# Very long chain fatty acid elongase 5 (ELOVL5) in Homo sapiens (entries 1 to 204 of 409)

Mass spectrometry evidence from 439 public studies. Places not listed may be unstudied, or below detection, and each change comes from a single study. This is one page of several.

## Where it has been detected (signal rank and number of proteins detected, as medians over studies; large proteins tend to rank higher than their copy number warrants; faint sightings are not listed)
  cultured adipocytes [no. 500 of 6000 (1 study)]
  HEK293T cells (Homo sapiens with Severe acute respiratory syndrome coronavirus 2) [no. 690 of 5200 (1 study)]
  JHOC-5 cells [no. 960 of 6900 (2 studies, 800 to 1100)]
  BLM cells [no. 1000 of 7700 (1 study)]
  iPSC-derived endothelial cells [no. 1100 of 6700 (1 study)]
  hepatic stellate cells [no. 1100 of 6400 (1 study)]
  ES-2 cells [no. 920 of 4800 (1 study)]
  NCI-H1975 cells [no. 1200 of 7900 (1 study)]
  RCC4 cells [no. 1200 of 6300 (1 study)]
  CaOV3 cells [no. 1100 of 5000 (1 study)]
  glioma stem cells [no. 1400 of 8500 (2 studies, 290 to 2500)]
  MKN45 cells [no. 780 of 2400 (1 study)]
  Panc-1 cells [no. 1400 of 7200 (4 studies, 970 to 2600)]
  ERα-CALUX cells [no. 1100 of 4700 (1 study)]
  SK-MEL-147 cells [no. 1500 of 8000 (1 study)]
  U2OS cells [no. 1400 of 6400 (7 studies, 1000 to 5000)]
  neural stem cells [no. 1600 of 8400 (2 studies, 1300 to 2000)]
  HPB-ALL cells [no. 1100 of 3200 (1 study)]
  MFM223 and MDA-MB-231 cells [no. 1600 of 6900 (1 study)]
  liver sinusoidal endothelial cells [no. 1600 of 6800 (1 study)]
  SCC-25 cells [no. 1100 of 3300 (1 study)]
  MOLT-16 cells [no. 1200 of 3400 (1 study)]
  DU145 cells [no. 1600 of 6000 (1 study)]
  GAMG cells [no. 1700 of 7000 (2 studies, 1600 to 1900)]
  IGROV1 cells [no. 1500 of 5200 (1 study)]
  SK-N-BE(2)-C cells [no. 1500 of 4700 (1 study)]
  glioblastoma stem cells [no. 1200 of 2900 (2 studies, 740 to 1600)]
  HSB-2 cells [no. 1300 of 3300 (1 study)]
  T cells [no. 1300 of 3400 (2 studies, 690 to 1900)]
  granulosa cells [no. 1600 of 5200 (2 studies, 1200 to 2000)]
  adipocytes [no. 1400 of 3700 (2 studies, 980 to 1700)]
  NCI-H660 cells [no. 2200 of 9500 (1 study)]
  dermal fibroblasts [no. 1800 of 6100 (4 studies, 1300 to 3600)]
  cholangiocytes [no. 2000 of 7500 (1 study)]
  iPSC-derived neurons [no. 2000 of 7500 (4 studies, 1100 to 3800)]
  PEER cells [no. 1300 of 3400 (1 study)]
  SEM cells [no. 2100 of 8100 (1 study)]
  P12-ICHIKAWA cells [no. 1300 of 3300 (1 study)]
  induced pluripotent stem cells [no. 2100 of 7900 (10 studies, middle half 1400 to 3700)]
  iPSC-derived astrocytes [no. 2000 of 6900 (2 studies, 1700 to 2300)]
  prostate cancer cells [no. 2200 of 8400 (2 studies, 2000 to 2400)]
  U251 cells [no. 2000 of 6600 (2 studies, 1900 to 2100)]
  iPSC-derived macrophages [no. 2400 of 9100 (1 study)]
  fibroblasts [no. 2000 of 6000 (4 studies, 1000 to 4400)]
  HT-1080 cells [no. 2100 of 6600 (4 studies, 1000 to 3300)]
  HSC-6 cells [no. 1500 of 3200 (1 study)]
  THP-1 macrophages [no. 1900 of 5600 (2 studies, 1400 to 2400)]
  Jurkat cells [no. 2100 of 6500 (14 studies, middle half 1000 to 3100)]
  cytotrophoblast progenitor cells [no. 1400 of 2900 (1 study)]
  brown adipocytes [no. 1500 of 3100 (1 study)]
  2-cell embryo [no. 2000 of 6100 (1 study)]
  pluripotent stem cells [no. 2000 of 5600 (1 study)]
  LNCaP cells [no. 2100 of 6300 (5 studies, 810 to 3200)]
  U-87 MG cells [no. 1900 of 4900 (2 studies, 1100 to 2600)]
  HFE145 cells [no. 1300 of 2400 (1 study)]
  MDA-MB-231 cells [no. 1900 of 5100 (13 studies, middle half 1500 to 2600)]
  HAP1 cells [no. 2300 of 7100 (9 studies, middle half 1800 to 3800)]
  A2780 cells [no. 2200 of 6300 (2 studies, 1000 to 3300)]
  NCI-H2030 cells [no. 2100 of 5600 (2 studies, 1800 to 2300)]
  CD8+ CAR-T cells [no. 2200 of 6400 (1 study)]
  CCRF-CEM cells [no. 1700 of 3600 (1 study)]
  cultured cancer cells [no. 2600 of 8300 (1 study)]
  intestinal organoid monolayers (Homo sapiens with microbial community) [no. 2200 of 6300 (1 study)]
  BE(2)-C cells [no. 2100 of 5400 (2 studies, 1700 to 2400)]
  low-density neutrophils [no. 1600 of 3200 (1 study)]
  jejunal enteroids [no. 2300 of 6700 (1 study)]
  thoracic aorta [no. 2300 of 6800 (1 study)]
  kidney organoids [no. 1800 of 4200 (1 study)]
  ALL-SIL cells [no. 1600 of 3300 (1 study)]
  LX-2 cells [no. 2400 of 7300 (2 studies, 1600 to 3300)]
  hepatocyte spheroids [no. 1700 of 3400 (2 studies, 1400 to 1900)]
  HEK293T cells [no. 2300 of 6400 (18 studies, middle half 1800 to 2900)]
  subcutaneous adipose tissue [no. 1800 of 3900 (1 study)]
  AC16 cells [no. 2300 of 6500 (2 studies, 1500 to 3100)]
  H460 cells [no. 1600 of 3000 (1 study)]
  H1299 cells [no. 2200 of 5900 (2 studies, 1900 to 2600)]
  MKN cells [no. 1400 of 2200 (1 study)]
  iPSC-derived midbrain progenitor cells [no. 2400 of 6700 (1 study)]
  SK-OV-3 cells [no. 2100 of 4900 (2 studies, 1200 to 2900)]
  HMC3 cells [no. 2700 of 8100 (2 studies, 1400 to 3900)]
  SK-MEL-2 cells [no. 2400 of 6600 (1 study)]
  pancreatic cancer cells [no. 2300 of 5900 (2 studies, 1500 to 3000)]
  MCF-7 cells [no. 2600 of 7300 (8 studies, middle half 2400 to 3300)]
  MIA PaCa-2 cells [no. 2300 of 5600 (8 studies, middle half 1700 to 2800)]
  NBL-S cells [no. 1900 of 3900 (1 study)]
  Expi293F cells [no. 1800 of 3400 (1 study)]
  HEK293A cells [no. 2000 of 4400 (1 study)]
  OMM2.3 cells [no. 1800 of 3300 (1 study)]
  KARPAS-45 cells [no. 1800 of 3400 (1 study)]
  enteroids [no. 2400 of 6300 (1 study)]
  MNT-1 cells [no. 2400 of 5800 (2 studies, 2300 to 2500)]
  monocyte-derived macrophages [no. 2400 of 5900 (3 studies, 1200 to 2500)]
  LOUCY cells [no. 1900 of 3600 (1 study)]
  colorectal cancer organoid cells [no. 1700 of 3000 (1 study)]
  hepatocytes [no. 2200 of 4800 (4 studies, 1300 to 2800)]
  HEK293 Flp-In cells [no. 2900 of 8400 (1 study)]
  HSMM-C3 cells [no. 2000 of 4100 (1 study)]
  NIH:OVCAR-3 cells [no. 2300 of 4900 (1 study)]
  CFPAC-1 cells [no. 1600 of 2300 (1 study)]
  PC-3 and PC-3M cells [no. 1700 of 2600 (1 study)]
  K562 cells [no. 2700 of 6500 (14 studies, middle half 2400 to 3500)]
  Merkel cell carcinoma xenograft tumor (Homo sapiens with Mus musculus) [no. 3400 of 11000 (1 study)]
  SW620 cells [no. 2700 of 6700 (4 studies, 1400 to 4400)]
  liver [no. 2300 of 4900 (7 studies, 1700 to 4800)]
  CD4+ T cells [no. 2900 of 7700 (2 studies, 1500 to 4400)]
  SaOS-2 cells [no. 2800 of 7000 (1 study)]
  glioblastoma primary cells [no. 1900 of 3200 (1 study)]
  neutrophils [no. 2400 of 5000 (1 study)]
  LM3 cells [no. 2500 of 5300 (1 study)]
  NCI-H1650 cells [no. 2000 of 3300 (1 study)]
  ACHN cells [no. 2000 of 3400 (1 study)]
  HUVEC-CS cells [no. 2700 of 5900 (1 study)]
  SK-HEP-1 cells [no. 2100 of 3600 (1 study)]
  keratinocytes [no. 2500 of 4900 (1 study)]
  HBEC3-KT cells [no. 2400 of 4600 (1 study)]
  HUVEC [no. 3200 of 8500 (3 studies, 1400 to 4600)]
  Caki-1 cells [no. 2000 of 3400 (1 study)]
  IMR-90 cells [no. 3000 of 7500 (1 study)]
  D283 Med cells [no. 3400 of 9600 (1 study)]
  LPS141 cells [no. 2900 of 6600 (1 study)]
  LM2 cells [no. 3000 of 7100 (1 study)]
  pancreatic cancer cell lines [no. 2100 of 3500 (1 study)]
  HEK293 cells [no. 3000 of 7200 (23 studies, middle half 2200 to 3800)]
  HFF cells infected with parasites (Toxoplasma gondii with Homo sapiens) [no. 2300 of 4000 (1 study)]
  N/TERT-1 keratinocytes [no. 3000 of 6900 (1 study)]
  CD34+ bone marrow cells [no. 2300 of 4100 (1 study)]
  RH36 cells [no. 2400 of 4300 (1 study)]
  22Rv1 cells [no. 2800 of 6000 (3 studies, 2000 to 4100)]
  trophectoderm-like cells [no. 3400 of 8600 (1 study)]
  KM12 cells [no. 3000 of 6700 (1 study)]
  A549 cells (Homo sapiens with Severe acute respiratory syndrome coronavirus 2) [no. 2000 of 2900 (1 study)]
  GP2d cells [no. 2900 of 6200 (1 study)]
  Huh7 cells [no. 3200 of 7500 (6 studies, 1000 to 5500)]
  blood neutrophils [no. 2400 of 4200 (4 studies, 1800 to 2800)]
  MEG-01 cells [no. 3200 of 7300 (2 studies, 2300 to 4100)]
  melanoma cells [no. 3300 of 7400 (1 study)]
  EBC-1 cells [no. 3200 of 7100 (1 study)]
  bladder cancer cell lines [no. 2700 of 4900 (1 study)]
  primary hepatocytes [no. 2800 of 5400 (2 studies, 2400 to 3200)]
  T-REx-293 cells [no. 3200 of 7100 (2 studies, 2900 to 3600)]
  MelJuSo cells [no. 3100 of 6700 (1 study)]
  UM-UC-3 cells [no. 2800 of 5200 (1 study)]
  bronchial epithelial cells [no. 2400 of 3700 (1 study)]
  T47D cells [no. 3000 of 5900 (3 studies, 900 to 4300)]
  PSN1 cells [no. 3700 of 8900 (1 study)]
  HCT116 cells [no. 3300 of 7200 (9 studies, middle half 2700 to 3600)]
  pancreatic stellate cells [no. 2500 of 4200 (1 study)]
  A549 cells [no. 3100 of 6400 (12 studies, middle half 2400 to 3800)]
  Calu-3 cells (Homo sapiens with Severe acute respiratory syndrome coronavirus 2) [no. 3400 of 7400 (4 studies, 1200 to 4600)]
  KG-1 cells [no. 3000 of 6000 (1 study)]
  GSC456 glioblastoma stem cells [no. 3300 of 7000 (1 study)]
  Ramos cells [no. 3200 of 6600 (1 study)]
  glioblastoma cells [no. 3700 of 8700 (2 studies, 2600 to 4700)]
  DAOY cells [no. 3100 of 5900 (2 studies, 1300 to 4800)]
  HepG2 cells [no. 3500 of 7700 (13 studies, middle half 2500 to 3900)]
  T2 cells [no. 2800 of 4700 (1 study)]
  SH-SY5Y cells [no. 3700 of 8000 (8 studies, middle half 3500 to 4800)]
  NLF cells [no. 2500 of 3600 (1 study)]
  iPSC-derived cardiac cells [no. 3500 of 6800 (1 study)]
  UT-7 cells [no. 3200 of 5900 (1 study)]
  cerebral organoids [no. 3600 of 7200 (2 studies, 2600 to 4600)]
  Flp-In T-REx 293 cells [no. 3800 of 8300 (1 study)]
  SW480 cells [no. 3700 of 7900 (5 studies, 3000 to 4600)]
  iPSC-derived cardiomyocytes [no. 4000 of 8800 (2 studies, 3900 to 4000)]
  mesenchymal stem cells [no. 3000 of 5100 (2 studies, 1300 to 4800)]
  U-937 cells [no. 3200 of 5800 (1 study)]
  RD cells [no. 3700 of 7700 (2 studies, 2000 to 5400)]
  PC-3 cells [no. 3400 of 6400 (7 studies, 1500 to 4400)]
  PNT1A cells [no. 3100 of 5300 (1 study)]
  SKOV3-IP1 cells [no. 3400 of 6300 (1 study)]
  SU.86.86 cells [no. 3800 of 7900 (1 study)]
  A673 cells [no. 3300 of 5900 (2 studies, 3000 to 3600)]
  intestinal epithelial cell monolayers [no. 3200 of 5500 (1 study)]
  neural progenitor cells [no. 3500 of 6500 (2 studies, 3100 to 3900)]
  A549-ACE2 cells (Homo sapiens with Severe acute respiratory syndrome-related coronavirus) [no. 3000 of 4800 (1 study)]
  OV231 cells [no. 3700 of 7200 (1 study)]
  Huh7 cells (Homo sapiens with Severe acute respiratory syndrome coronavirus 2) [no. 3800 of 7600 (1 study)]
  Caco-2 cells [no. 2900 of 4500 (3 studies, 1500 to 3400)]
  SK-N-BE(2) cells [no. 3500 of 6600 (2 studies, 3500 to 3600)]
  A375 cells [no. 3700 of 7000 (6 studies, 1800 to 5900)]
  HPNE cells [no. 3100 of 4900 (1 study)]
  A549-ACE2 cells (Homo sapiens with Severe acute respiratory syndrome coronavirus 2) [no. 3100 of 5000 (2 studies, 2800 to 3400)]
  brain endothelial cells [no. 4100 of 8500 (1 study)]
  kidney endothelial cells [no. 4100 of 8500 (1 study)]
  induced neurons [no. 4100 of 8700 (2 studies, 2700 to 5600)]
  pericytes [no. 3600 of 6500 (1 study)]
  NT2-D1 cells [no. 3100 of 5000 (1 study)]
  MOLM-13 cells [no. 3900 of 7600 (2 studies, 3700 to 4000)]
  OVCAR-8 cells [no. 3500 of 6000 (1 study)]
  SD-1 cells [no. 3400 of 5700 (1 study)]
  DKFZ-BT40 cells [no. 3400 of 5600 (1 study)]
  aortic endothelial cells [no. 4200 of 8600 (1 study)]
  AML blasts [no. 3200 of 5000 (1 study)]
  blood outgrowth endothelial cells [no. 4200 of 8300 (1 study)]
  metastatic pancreatic ductal adenocarcinoma tumor [no. 3800 of 7000 (1 study)]
  Calu-3 cells [no. 4000 of 7400 (2 studies, 3700 to 4300)]
  WM239A cells [no. 3900 of 7200 (1 study)]
  liver endothelial cells [no. 4200 of 8400 (1 study)]
  A549 cells (Homo sapiens with Influenza A virus) [no. 3900 of 7100 (2 studies, 3800 to 4000)]
  blastocyst [no. 3500 of 5800 (1 study)]
  HEL92.1.7 cells [no. 3600 of 5800 (1 study)]
  embryonic stem cells [no. 4400 of 9000 (3 studies, 4300 to 5300)]
  coronary artery endothelial cells [no. 3200 of 4800 (1 study)]
  HL-60 cells [no. 3500 of 5500 (2 studies, 3300 to 3600)]